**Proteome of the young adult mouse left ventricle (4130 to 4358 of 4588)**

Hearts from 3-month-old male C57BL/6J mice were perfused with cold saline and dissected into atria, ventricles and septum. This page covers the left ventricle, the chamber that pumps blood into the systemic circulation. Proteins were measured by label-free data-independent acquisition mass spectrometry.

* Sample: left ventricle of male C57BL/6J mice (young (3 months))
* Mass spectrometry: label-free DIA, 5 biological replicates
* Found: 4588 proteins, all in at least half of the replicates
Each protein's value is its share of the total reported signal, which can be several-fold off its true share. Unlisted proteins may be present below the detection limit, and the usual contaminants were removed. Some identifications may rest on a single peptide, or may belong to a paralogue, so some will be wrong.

4130. Gcc2 (GRIP and coiled-coil domain-containing protein 2)	2.1 ppm
4131. Rpf2 (Ribosome production factor 2 homolog)	2.1 ppm
4132. Selenow (Selenoprotein W)	2.1 ppm
4133. Stmn1 (Stathmin)	2.1 ppm
4134. Slc41a3 (Solute carrier family 41 member 3)	2 ppm
4135. Ddx28 (Probable ATP-dependent RNA helicase DDX28)	2 ppm
4136. Arl2bp (ADP-ribosylation factor-like protein 2-binding protein)	2 ppm
4137. Ap4m1 (AP-4 complex subunit mu-1)	2 ppm
4138. Gtf3c1 (General transcription factor 3C polypeptide 1)	2 ppm
4139. Llgl1 (Lethal(2) giant larvae protein homolog 1)	2 ppm
4140. Rapgef2 (Rap guanine nucleotide exchange factor 2)	2 ppm
4141. Ulk1 (Serine/threonine-protein kinase ULK1)	2 ppm
4142. Tubgcp3 (Gamma-tubulin complex component 3)	2 ppm
4143. Evl (Ena/VASP-like protein)	2 ppm
4144. Itga9 (Integrin alpha-9)	2 ppm
4145. Fuca2 (Plasma alpha-L-fucosidase)	2 ppm
4146. Tbl3 (Transducin beta-like protein 3)	2 ppm
4147. Nova2 (RNA-binding protein Nova-2)	2 ppm
4148. Arhgap35 (Rho GTPase-activating protein 35)	2 ppm
4149. Rhog (Rho-related GTP-binding protein RhoG)	2 ppm
4150. Rgl3 (Ral guanine nucleotide dissociation stimulator-like 3)	2 ppm
4151. Atp5if1 (ATPase inhibitor, mitochondrial)	2 ppm
4152. Vezt (Vezatin)	2 ppm
4153. Smarce1 (SWI/SNF-related matrix-associated actin-dependent regulator of chromatin subfamily E member 1)	2 ppm
4154. Srsf9 (Serine/arginine-rich splicing factor 9)	2 ppm
4155. Tbc1d23 (TBC1 domain family member 23)	2 ppm
4156. Aaas (Aladin)	2 ppm
4157. Sema7a (Semaphorin-7A)	2 ppm
4158. Zzef1 (Zinc finger ZZ-type and EF-hand domain-containing protein 1)	2 ppm
4159. Hip1r (Huntingtin-interacting protein 1-related protein)	2 ppm
4160. Masp1 (Mannan-binding lectin serine protease 1)	2 ppm
4161. Hgfac (Hepatocyte growth factor activator serine protease)	2 ppm
4162. Dnajb1 (DnaJ homolog subfamily B member 1)	2 ppm
4163. Mreg (Melanoregulin)	2 ppm
4164. Noc4l (Nucleolar complex protein 4 homolog)	2 ppm
4165. Asb15 (Ankyrin repeat and SOCS box protein 15)	2 ppm
4166. Ppp1r9b (Neurabin-2)	2 ppm
4167. Kcnj5 (G protein-activated inward rectifier potassium channel 4)	2 ppm
4168. Atl1 (Atlastin-1)	2 ppm
4169. Alg11 (GDP-Man:Man(3)GlcNAc(2)-PP-Dol alpha-1,2-mannosyltransferase)	2 ppm
4170. Trmt112 (Multifunctional methyltransferase subunit TRM112-like protein)	2 ppm
4171. Fcgrt (IgG receptor FcRn large subunit p51)	1.9 ppm
4172. Sparc (SPARC)	1.9 ppm
4173. Nucb2 (Nucleobindin-2)	1.9 ppm
4174. Polrmt (DNA-directed RNA polymerase, mitochondrial)	1.9 ppm
4175. Vps53 (Vacuolar protein sorting-associated protein 53 homolog)	1.9 ppm
4176. Nagpa (N-acetylglucosamine-1-phosphodiester alpha-N-acetylglucosaminidase)	1.9 ppm
4177. Ppm1j (Protein phosphatase 1J)	1.9 ppm
4178. Txlna (Alpha-taxilin)	1.9 ppm
4179. Wdr47 (WD repeat-containing protein 47)	1.9 ppm
4180. Neu3 (Sialidase-3)	1.9 ppm
4181. Ssh3 (Protein phosphatase Slingshot homolog 3)	1.9 ppm
4182. Mrps12 (Small ribosomal subunit protein uS12m)	1.9 ppm
4183. Rps6kb1 (Ribosomal protein S6 kinase beta-1)	1.9 ppm
4184. Ifih1 (Interferon-induced helicase C domain-containing protein 1)	1.9 ppm
4185. Tp53bp1 (TP53-binding protein 1)	1.9 ppm
4186. Inpp5d (Phosphatidylinositol 3,4,5-trisphosphate 5-phosphatase 1)	1.9 ppm
4187. Abhd6 (Monoacylglycerol lipase ABHD6)	1.9 ppm
4188. Pes1 (Pescadillo homolog)	1.9 ppm
4189. Cyb5d2 (Neuferricin)	1.9 ppm
4190. Tia1 (Cytotoxic granule associated RNA binding protein TIA1)	1.9 ppm
4191. Plxnd1 (Plexin-D1)	1.9 ppm
4192. Srpk2 (SRSF protein kinase 2)	1.9 ppm
4193. Hdac5 (Histone deacetylase 5)	1.9 ppm
4194. Dpp7 (Dipeptidyl peptidase 2)	1.9 ppm
4195. Slc14a1 (Urea transporter 1)	1.9 ppm
4196. Luzp1 (Leucine zipper protein 1)	1.9 ppm
4197. F9 (Coagulation factor IX)	1.9 ppm
4198. Xpo4 (Exportin-4)	1.9 ppm
4199. Zfyve27 (Protrudin)	1.9 ppm
4200. Rbfa (Putative ribosome-binding factor A, mitochondrial)	1.9 ppm
4201. Tm4sf1 (Transmembrane 4 L6 family member 1)	1.9 ppm
4202. Wdr81 (WD repeat-containing protein 81)	1.9 ppm
4203. Stard10 (START domain-containing protein 10)	1.9 ppm
4204. Tspan31 (Tetraspanin-31)	1.9 ppm
4205. Pusl1 (tRNA pseudouridine synthase-like 1)	1.8 ppm
4206. Stam2 (Signal transducing adapter molecule 2)	1.8 ppm
4207. Prrc2a (Protein PRRC2A)	1.8 ppm
4208. Itgb3 (Integrin beta-3)	1.8 ppm
4209. Dipk2a (Divergent protein kinase domain 2A)	1.8 ppm
4210. Adgrl2 (Adhesion G protein-coupled receptor L2)	1.8 ppm
4211. Nrp2 (Neuropilin-2)	1.8 ppm
4212. Fcsk (L-fucose kinase)	1.8 ppm
4213. Ppp1r8 (Nuclear inhibitor of protein phosphatase 1)	1.8 ppm
4214. Sqstm1 (Sequestosome-1)	1.8 ppm
4215. Slc6a8 (Sodium- and chloride-dependent creatine transporter 1)	1.8 ppm
4216. Dbh (Dopamine beta-hydroxylase)	1.8 ppm
4217. Arhgap10 (Rho GTPase-activating protein 10)	1.8 ppm
4218. Gosr1 (Golgi SNAP receptor complex member 1)	1.8 ppm
4219. Ankrd44 (Serine/threonine-protein phosphatase 6 regulatory ankyrin repeat subunit B)	1.8 ppm
4220. Ormdl2 (ORM1-like protein 2)	1.8 ppm
4221. Tmem14c (Transmembrane protein 14C)	1.8 ppm
4222. Fundc1 (FUN14 domain-containing protein 1)	1.8 ppm
4223. Unc45a (Protein unc-45 homolog A)	1.8 ppm
4224. Snx7 (Sorting nexin-7)	1.8 ppm
4225. Rft1 (Man(5)GlcNAc(2)-PP-dolichol translocation protein RFT1)	1.8 ppm
4226. Atp9a (Probable phospholipid-transporting ATPase IIA)	1.8 ppm
4227. Atp5mc1 (ATP synthase F(0) complex subunit C1, mitochondrial)	1.8 ppm
4228. Pick1 (PRKCA-binding protein)	1.8 ppm
4229. Zfr (Zinc finger RNA-binding protein)	1.8 ppm
4230. Stat5b (Signal transducer and activator of transcription 5B)	1.8 ppm
4231. Dhps (Deoxyhypusine synthase)	1.7 ppm
4232. Trafd1 (TRAF-type zinc finger domain-containing protein 1)	1.7 ppm
4233. Cenpa (Histone H3-like centromeric protein A)	1.7 ppm
4234. Ptpn1 (Tyrosine-protein phosphatase non-receptor type 1)	1.7 ppm
4235. Pde4dip (Myomegalin)	1.7 ppm
4236. Sipa1l2 (Signal-induced proliferation-associated 1-like protein 2)	1.7 ppm
4237. Hykk (Hydroxylysine kinase)	1.7 ppm
4238. Arhgef17 (Rho guanine nucleotide exchange factor 17)	1.7 ppm
4239. Map4k4 (Mitogen-activated protein kinase kinase kinase kinase 4)	1.7 ppm
4240. Wdr20 (WD repeat-containing protein 20)	1.7 ppm
4241. Pik3c2a (Phosphatidylinositol 4-phosphate 3-kinase C2 domain-containing subunit alpha)	1.7 ppm
4242. Ugdh (UDP-glucose 6-dehydrogenase)	1.7 ppm
4243. Ptprg (Receptor-type tyrosine-protein phosphatase gamma)	1.7 ppm
4244. Akap10 (A-kinase anchor protein 10, mitochondrial)	1.7 ppm
4245. Gtpbp10 (GTP-binding protein 10)	1.7 ppm
4246. Dmxl2 (DmX-like protein 2)	1.7 ppm
4247. Wdr24 (GATOR2 complex protein WDR24)	1.7 ppm
4248. Rbm22 (Pre-mRNA-splicing factor RBM22)	1.7 ppm
4249. Tubb3 (Tubulin beta-3 chain)	1.7 ppm
4250. Snx24 (Sorting nexin-24)	1.7 ppm
4251. Cnot11 (CCR4-NOT transcription complex subunit 11)	1.7 ppm
4252. Ggt5 (Glutathione hydrolase 5 proenzyme)	1.7 ppm
4253. Crybg3 (Beta/gamma crystallin domain-containing protein 3)	1.7 ppm
4254. Mib1 (E3 ubiquitin-protein ligase MIB1)	1.7 ppm
4255. Nfic (Nuclear factor 1 C-type)	1.7 ppm
4256. Rtf1 (RNA polymerase-associated protein RTF1 homolog)	1.7 ppm
4257. Ap1m1 (AP-1 complex subunit mu-1)	1.7 ppm
4258. Camsap1 (Calmodulin-regulated spectrin-associated protein 1)	1.7 ppm
4259. Adam9 (Disintegrin and metalloproteinase domain-containing protein 9)	1.7 ppm
4260. Aebp1 (Adipocyte enhancer-binding protein 1)	1.7 ppm
4261. Eps8 (Epidermal growth factor receptor kinase substrate 8)	1.7 ppm
4262. Rela (Transcription factor p65)	1.7 ppm
4263. Ppp2r3d (Serine/threonine-protein phosphatase 2A regulatory subunit B'' subunit delta)	1.7 ppm
4264. Ptk7 (Inactive tyrosine-protein kinase 7)	1.7 ppm
4265. Wdfy3 (WD repeat and FYVE domain-containing protein 3)	1.7 ppm
4266. Kalrn (Kalirin)	1.7 ppm
4267. Atrx (Transcriptional regulator ATRX)	1.7 ppm
4268. Cct6b (T-complex protein 1 subunit zeta-2)	1.6 ppm
4269. Clip4 (CAP-Gly domain-containing linker protein 4)	1.6 ppm
4270. Ephb3 (Ephrin type-B receptor 3)	1.6 ppm
4271. Ano6 (Anoctamin-6)	1.6 ppm
4272. Tmem94 (Transmembrane protein 94)	1.6 ppm
4273. Rbck1 (RanBP-type and C3HC4-type zinc finger-containing protein 1)	1.6 ppm
4274. Qtrt1 (Queuine tRNA-ribosyltransferase catalytic subunit 1)	1.6 ppm
4275. Micu3 (Calcium uptake protein 3, mitochondrial)	1.6 ppm
4276. Fez2 (Fasciculation and elongation protein zeta-2)	1.6 ppm
4277. Arhgap5 (Rho GTPase-activating protein 5)	1.6 ppm
4278. Tysnd1 (Peroxisomal leader peptide-processing protease)	1.6 ppm
4279. Mtmr6 (Phosphatidylinositol-3,5-bisphosphate 3-phosphatase MTMR6)	1.6 ppm
4280. Atf1/Creb1 (Cyclic AMP-dependent transcription factor ATF-1)	1.6 ppm
4281. Triqk (Triple QxxK/R motif-containing protein)	1.6 ppm
4282. Adam15 (Disintegrin and metalloproteinase domain-containing protein 15)	1.6 ppm
4283. Nsun6 (tRNA (cytosine(72)-C(5))-methyltransferase NSUN6)	1.6 ppm
4284. Smg7 (Nonsense-mediated mRNA decay factor SMG7)	1.6 ppm
4285. Lcat (Phosphatidylcholine-sterol acyltransferase)	1.6 ppm
4286. Jmy (Junction-mediating and -regulatory protein)	1.6 ppm
4287. Rpusd3 (Mitochondrial mRNA pseudouridine synthase Rpusd3)	1.6 ppm
4288. Ints3 (Integrator complex subunit 3)	1.6 ppm
4289. Mtmr3 (Phosphatidylinositol-3,5-bisphosphate 3-phosphatase MTMR3)	1.6 ppm
4290. Pcsk1n (ProSAAS)	1.6 ppm
4291. Cnot3 (CCR4-NOT transcription complex subunit 3)	1.6 ppm
4292. Xab2 (Pre-mRNA-splicing factor SYF1)	1.5 ppm
4293. Syngr3 (Synaptogyrin-3)	1.5 ppm
4294. Ndc1 (Nucleoporin NDC1)	1.5 ppm
4295. Kdm3b (Lysine-specific demethylase 3B)	1.5 ppm
4296. Cnpy3 (Protein canopy homolog 3)	1.5 ppm
4297. Ascc1 (Activating signal cointegrator 1 complex subunit 1)	1.5 ppm
4298. Smarca2 (SWI/SNF-related matrix-associated actin-dependent regulator of chromatin subfamily A member 2)	1.5 ppm
4299. Cemip2 (Cell surface hyaluronidase)	1.5 ppm
4300. Zyx (Zyxin)	1.5 ppm
4301. Anapc4 (Anaphase-promoting complex subunit 4)	1.5 ppm
4302. Smndc1 (Survival of motor neuron-related-splicing factor 30)	1.5 ppm
4303. Heatr5b (HEAT repeat-containing protein 5B)	1.5 ppm
4304. Mknk1 (MAP kinase-interacting serine/threonine-protein kinase 1)	1.5 ppm
4305. Znf638 (Zinc finger protein 638)	1.5 ppm
4306. Abra (Actin-binding Rho-activating protein)	1.5 ppm
4307. Xrcc6 (X-ray repair cross-complementing protein 6)	1.5 ppm
4308. Zswim8 (Zinc finger SWIM domain-containing protein 8)	1.5 ppm
4309. Mtrf1l (Peptide chain release factor 1-like, mitochondrial)	1.5 ppm
4310. Cyp51a1 (Lanosterol 14-alpha demethylase)	1.5 ppm
4311. C5ar1 (C5a anaphylatoxin chemotactic receptor 1)	1.5 ppm
4312. Dennd1b (DENN domain-containing protein 1B)	1.5 ppm
4313. Snupn (Snurportin-1)	1.5 ppm
4314. Nudt15 (Nucleotide triphosphate diphosphatase NUDT15)	1.5 ppm
4315. Fcgr2 (Low affinity immunoglobulin gamma Fc region receptor II)	1.5 ppm
4316. Ctsl (Procathepsin L)	1.5 ppm
4317. Cyb5r4 (Cytochrome b5 reductase 4)	1.5 ppm
4318. Phldb2 (Pleckstrin homology-like domain family B member 2)	1.5 ppm
4319. Znf740 (Zinc finger protein 740)	1.5 ppm
4320. Ylpm1 (YLP motif-containing protein 1)	1.5 ppm
4321. Fibp (Acidic fibroblast growth factor intracellular-binding protein)	1.5 ppm
4322. Sfxn5 (Sideroflexin-5)	1.5 ppm
4323. Ntpcr (Cancer-related nucleoside-triphosphatase homolog)	1.4 ppm
4324. Phax (Phosphorylated adapter RNA export protein)	1.4 ppm
4325. Slc33a1 (Acetyl-coenzyme A transporter 1)	1.4 ppm
4326. Dock7 (Dedicator of cytokinesis protein 7)	1.4 ppm
4327. Slc25a28 (Mitoferrin-2)	1.4 ppm
4328. Cttnbp2nl (CTTNBP2 N-terminal-like protein)	1.4 ppm
4329. Ubap2 (Ubiquitin-associated protein 2)	1.4 ppm
4330. Rnf166 (E3 ubiquitin-protein ligase RNF166)	1.4 ppm
4331. Tbx20 (T-box transcription factor TBX20)	1.4 ppm
4332. Znf598 (E3 ubiquitin-protein ligase ZNF598)	1.4 ppm
4333. Igtp (Immunity-related GTPase family M protein 3)	1.4 ppm
4334. Clec14a (C-type lectin domain family 14 member A)	1.4 ppm
4335. Psmd10 (26S proteasome non-ATPase regulatory subunit 10)	1.4 ppm
4336. Otud7b (OTU domain-containing protein 7B)	1.4 ppm
4337. Eogt (EGF domain-specific O-linked N-acetylglucosamine transferase)	1.4 ppm
4338. Prmt7 (Protein arginine N-methyltransferase 7)	1.4 ppm
4339. Mycbp2 (E3 ubiquitin-protein ligase MYCBP2)	1.4 ppm
4340. Atp2c1 (Calcium-transporting ATPase type 2C member 1)	1.4 ppm
4341. Wdr43 (WD repeat-containing protein 43)	1.4 ppm
4342. Ctnnal1 (Alpha-catulin)	1.4 ppm
4343. Serpinb8 (Serpin B8)	1.4 ppm
4344. Atg101 (Autophagy-related protein 101)	1.4 ppm
4345. Igf2bp2 (Insulin-like growth factor 2 mRNA-binding protein 2)	1.4 ppm
4346. Iftap (Intraflagellar transport-associated protein)	1.4 ppm
4347. Ptpn21 (Tyrosine-protein phosphatase non-receptor type 21)	1.4 ppm
4348. Tex10 (Testis-expressed protein 10)	1.4 ppm
4349. Tle5 (TLE family member 5)	1.4 ppm
4350. Nbea (Neurobeachin)	1.4 ppm
4351. Sfxn1 (Sideroflexin-1)	1.4 ppm
4352. Hmgn2 (Non-histone chromosomal protein HMG-17)	1.4 ppm
4353. Pnpla7 (Patatin-like phospholipase domain-containing protein 7)	1.4 ppm
4354. Man2b1 (Lysosomal alpha-mannosidase)	1.4 ppm
4355. Ttl (Tubulin--tyrosine ligase)	1.4 ppm
4356. Hira (Protein HIRA)	1.3 ppm
4357. Ints11 (Integrator complex subunit 11)	1.3 ppm
4358. Tmem87a (Transmembrane protein 87A)	1.3 ppm